Staphylococcal nuclease domain-containing protein (SND1) in Oryctolagus cuniculus

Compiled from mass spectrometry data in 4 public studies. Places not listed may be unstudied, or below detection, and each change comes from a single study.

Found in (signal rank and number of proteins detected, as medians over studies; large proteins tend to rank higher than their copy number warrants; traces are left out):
- liver — #150 of 800 (3 studies, 150 to 240)
- liver (Oryctolagus cuniculus with Rabbit haemorrhagic disease virus) — #240 of 1200 (1 study)
- heart left ventricle — #610 of 4300 (1 study)